Trypanosoma brucei Tb927.9.2650 Present in the outer mitochondrial membrane proteome 2 [Tb927.9.2650:mRNA-p1]

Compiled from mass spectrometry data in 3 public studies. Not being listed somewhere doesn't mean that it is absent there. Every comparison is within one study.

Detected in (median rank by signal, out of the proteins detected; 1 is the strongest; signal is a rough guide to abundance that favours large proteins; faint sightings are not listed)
  bloodstream form | #1900 of 3900 (1 study)
  cultured cells | #1900 of 3700 (1 study)

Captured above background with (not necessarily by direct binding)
  PABP1-TurboID pull-down vs untagged wild-type control [streptavidin pull-downs of biotinylated proteins from Trypanosoma brucei bloodstream-form cells]: quantified only in PABP1 bait (n=3)
  CARP3-BirA* proximity labelling vs control [streptavidin pull-downs from Trypanosoma brucei bloodstream forms]: quantified only in CARP3-BirA* (n=3)